**RPA3 (Replication protein A 14 kDa subunit), Gallus gallus**

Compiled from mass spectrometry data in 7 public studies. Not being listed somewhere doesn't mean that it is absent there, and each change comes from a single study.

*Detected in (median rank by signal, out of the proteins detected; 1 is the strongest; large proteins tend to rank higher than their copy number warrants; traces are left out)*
  midbrain [no. 920 of 5800 (1 study)]
  DT40 cells [no. 1400 of 5100 (2 studies, 1100 to 1800)]
  chondrogenic micromass culture [no. 1600 of 5900 (1 study)]
  liver [no. 1600 of 5300 (1 study)]
  bursa of Fabricius (Gallus gallus with Reticuloendotheliosis virus) [no. 2200 of 5600 (1 study)]
  brain [no. 3500 of 6300 (1 study)]